Pseudomonas aeruginosa recR (Recombination protein RecR)

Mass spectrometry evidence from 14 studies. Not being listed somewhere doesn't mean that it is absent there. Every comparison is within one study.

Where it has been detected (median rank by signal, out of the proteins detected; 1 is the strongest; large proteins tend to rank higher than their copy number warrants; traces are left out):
* cultured cells; #1600 of 2800 (14 studies, middle half 1300 to 1900)
* cultured cells (Pseudomonas aeruginosa with Pseudomonas phage phiKZ); #2100 of 3300 (1 study)
* intracellular in epithelial cells (Pseudomonas aeruginosa with Homo sapiens); #2600 of 4200 (1 study)

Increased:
* oxaborole-resistant mutant 11 vs wild type — Pseudomonas aeruginosa cultured in LB medium to early stationary phase — 1.6× (n=4)
* nutrient-replete growth vs 48 h nitrogen starvation — Pseudomonas aeruginosa UCBPP-PA14 cells in MOPS minimal medium — 2.4× (n=4)

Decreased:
* carbenicillin (4 h) vs untreated 4 h control — Pseudomonas aeruginosa clinical isolate LESB58 grown in cation-adjusted Mueller-Hinton broth — 1.6× (n=4)